## ACINUS-VENUS-TurboID versus YFP-TurboID GFP-Trap pull-downs from total extracts of Arabidopsis thaliana seedlings

ACINUS is a conserved splicing factor that, together with SAP18 and the SR protein SR45, forms the ASAP complex involved in alternative splicing. Ten-day-old seedlings expressing ACINUS fused to VENUS and TurboID, in an acinus-2 pinin double-mutant background, were compared with seedlings expressing YFP-TurboID in wild-type Col-0. Proteins co-purifying with each fusion were captured from total protein extracts on GFP nanobody beads and quantified label-free.

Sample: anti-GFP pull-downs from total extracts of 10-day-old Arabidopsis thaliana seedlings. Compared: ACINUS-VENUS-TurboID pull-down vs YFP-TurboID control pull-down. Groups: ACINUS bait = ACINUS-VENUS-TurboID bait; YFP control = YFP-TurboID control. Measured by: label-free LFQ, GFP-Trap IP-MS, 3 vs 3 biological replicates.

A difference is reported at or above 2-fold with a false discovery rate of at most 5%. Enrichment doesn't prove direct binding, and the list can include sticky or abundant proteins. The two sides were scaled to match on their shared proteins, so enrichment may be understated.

Of 1643 proteins tested, 66 were enriched.

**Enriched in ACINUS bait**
• CDC5, Cell division cycle 5-like protein [P92948]; 60×, 3/3 agree
• At2g38770, P-loop containing nucleoside triphosphate hydrolases superfamily protein [AT2G38770]; 21×, 3/3 agree
• SR34, Serine/arginine-rich-splicing factor SR34 [O22315]; 16×, 3/3 agree
• PRP19B, Pre-mRNA-processing factor 19 homolog 2 [O22785]; 13×, 3/3 agree
• SKIP, SNW/SKI-interacting protein [O80653]; 7.7×, 3/3 agree
• MOS4, Pre-mRNA-splicing factor SPF27 homolog [Q949S9]; 6.2×, 3/3 agree
• HTR2/HTR4, Histone H3.1 [P59226]; 6×, 3/3 agree
• CYP18-2, Peptidyl-prolyl cis-trans isomerase CYP18-2 [Q9SIH1]; 5.8×, 3/3 agree
• FIPS5, FIP1[V]-like protein [F4KDH9]; 4.9×, 3/3 agree
• At3g18790, FUNCTIONS IN: molecular_function unknown [AT3G18790]; 4.6×, 3/3 agree
• At5g27670/RAT5/At4g27230/…, Probable histone H2A.5 [Q94F49]; 4.4×, 3/3 agree
• ZHD5, Zinc-finger homeodomain protein 5 [Q9FRL5]; 4×, 3/3 agree
• U2A', U2 small nuclear ribonucleoprotein A' [P43333]; 4×, 3/3 agree
• At1g07660, Histone H4 [P59259]; 3.7×, 3/3 agree
• GYRA, DNA gyrase subunit A, chloroplastic/mitochondrial [Q9CAF6]; 3.5×, 3/3 agree
• RH24, DEAD-box ATP-dependent RNA helicase 24 [O22907]; 3.4×, 3/3 agree
• OBGL, GTP-binding protein OBGC, chloroplastic [Q8L7L0]; 3.3×, 3/3 agree
• At5g09880, Splicing factor, CC1-like [AT5G09880]; 3.2×, 3/3 agree
• PRP8A/PRP8B, Pre-mRNA-processing-splicing factor 8A [Q9SSD2]; 3.2×, 3/3 agree
• BRR2A, DExH-box ATP-dependent RNA helicase DExH12 [Q9SYP1]; 3.1×, 3/3 agree
• CLO, 110 kDa U5 small nuclear ribonucleoprotein component CLO [Q9LNC5]; 3×, 3/3 agree
• At3g27180, S-adenosyl-L-methionine-dependent methyltransferases superfamily protein [AT3G27180]; 3×, 3/3 agree
• At4g21110, G10 family protein [AT4G21110]; 2.9×, 3/3 agree
• UBA2A, UBP1-associated protein 2A [Q9LES2]; 2.8×, 3/3 agree
• RH39, DEAD-box ATP-dependent RNA helicase 39 [Q56X76]; 2.8×, 3/3 agree
• AT5G44310, Late embryogenesis abundant protein (LEA) family protein; 2.7×, 3/3 agree
• At4g31210, DNA topoisomerase, type IA, core [AT4G31210]; 2.7×, 3/3 agree
• At2g19870, tRNA/rRNA methyltransferase (SpoU) family protein [AT2G19870]; 2.6×, 3/3 agree
• RNJ, Ribonuclease J [Q84W56]; 2.5×, 3/3 agree
• RNC1, Ribonuclease III domain-containing protein RNC1, chloroplastic [Q9SZV0]; 2.5×, 3/3 agree
• AT5G55670, RNA-binding (RRM/RBD/RNP motifs) family protein; 2.5×, 3/3 agree
• RPL17, Large ribosomal subunit protein bL17c [Q9M385]; 2.5×, 3/3 agree
• TIL, Temperature-induced lipocalin-1 [Q9FGT8]; 2.4×, 3/3 agree
• At2g04520, Nucleic acid-binding, OB-fold-like protein [AT2G04520]; 2.3×, 3/3 agree
• At5g22880/At3g46030/At1g07790/…, Histone H2B.10 [Q9FFC0]; 2.3×, 3/3 agree
• NUCL1, Nucleolin 1 [Q9FVQ1]; 2.3×, 3/3 agree
• RPL14B, Large ribosomal subunit protein eL14y [Q9T043]; 2.3×, 3/3 agree
• AT3G04260.1, plastid transcriptionally active 3; 2.3×, 3/3 agree
• CYP59, Peptidyl-prolyl cis-trans isomerase CYP59 [Q6Q151]; 2.3×, 3/3 agree
• HSP70-6, Heat shock 70 kDa protein 6, chloroplastic [Q9STW6]; 2.2×, 3/3 agree
• At2g29580, Zinc finger CCCH domain-containing protein 25 [Q9ZW36]; 2.2×, 3/3 agree
• RPP2B, Large ribosomal subunit protein P2y [Q9SLF7]; 2.2×, 3/3 agree
• At4g02290, Endoglucanase 17 [O81416]; 2.1×, 3/3 agree
• At4g26450, Uncharacterized protein At4g26450 [P0CB21]; 2.1×, 3/3 agree
• RZ1B, Glycine-rich RNA-binding protein RZ1B [O22703]; 2.1×, 3/3 agree
• RPL35AD/RPL35AC, Large ribosomal subunit protein eL33x [P51422]; 2.1×, 3/3 agree
• RPL13B, Large ribosomal subunit protein eL13z [P41127]; 2×, 3/3 agree
• rpl23-A, Large ribosomal subunit protein uL23cz/uL23cy [P61845]; 2×, 3/3 agree
• RPL29, Large ribosomal subunit protein uL29c [Q9FJP3]; 2×, 3/3 agree
• Y14, RNA-binding protein Y14 [F4I9J7]; 2×, 3/3 agree

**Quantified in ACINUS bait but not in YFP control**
• AT4G39680, SAP domain-containing protein; 3/3 replicates
• SR45, Serine/arginine-rich splicing factor SR45 [Q9SEE9]; 3/3 replicates
• At2g45640, Histone deacetylase complex subunit SAP18 [O64644]; 3/3 replicates
• AT1G48620.1, high mobility group A5; 3/3 replicates
• At3g05070, At3g05070 [AT3G05070]; 3/3 replicates
• PRP19A, Pre-mRNA-processing factor 19 homolog 1 [Q94BR4]; 3/3 replicates
• At3g49601, FUNCTIONS IN: molecular_function unknown [AT3G49601]; 3/3 replicates
• At1g80930, MIF4G domain-containing protein / MA3 domain-containing protein [AT1G80930]; 3/3 replicates
• At1g48610, Putative DNA-binding protein At1g48610 [Q94AD1]; 3/3 replicates
• VRN1, B3 domain-containing transcription factor VRN1 [Q8L3W1]; 3/3 replicates
• SR34A, Serine/arginine-rich splicing factor SR34A [A2RVS6]; 3/3 replicates
• CYP63, Peptidyl-prolyl cis-trans isomerase CYP63 [Q9LY75]; 3/3 replicates
• At5g28740, Tetratricopeptide repeat (TPR)-like superfamily protein [AT5G28740]; 3/3 replicates
• At5g53930, unknown protein [AT5G53930]; 3/3 replicates
• RH26, DEAD-box ATP-dependent RNA helicase 26 [Q9FNM7]; 3/3 replicates
• At1g13690, (thale cress) hypothetical protein [AT1G13690]; 3/3 replicates

The most enriched proteins include core components of the NineTeen (Prp19) spliceosome-associated complex, such as CDC5, PRP19A and PRP19B, SKIP and MOS4. The ASAP partners SAP18 and SR45 were detected only with the ACINUS bait; other SR proteins and U5 snRNP factors such as PRP8, BRR2A and CLO were also enriched. Bait and control lines also differ in genetic background, since the bait is expressed in a double mutant and the control in wild type.